**Trypanosoma brucei Tb927.2.4530 (hypothetical protein, conserved)**

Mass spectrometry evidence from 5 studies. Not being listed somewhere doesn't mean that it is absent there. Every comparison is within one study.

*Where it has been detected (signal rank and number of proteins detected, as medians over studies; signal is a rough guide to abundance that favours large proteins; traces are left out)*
bloodstream form — #1600 of 3900 (1 study)
cultured cells — #2300 of 3700 (3 studies, 2200 to 2700)

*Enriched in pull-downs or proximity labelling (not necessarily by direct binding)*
streptavidin pull-downs from Trypanosoma brucei bloodstream forms; CARP3-BirA* proximity labelling vs control: quantified only in CARP3-BirA* (n=3)
mitochondria-enriched lysates of Trypanosoma brucei cells; TAC53 pull-down vs control pull-down: quantified only in TAC53 bait (n=3, technical repeats)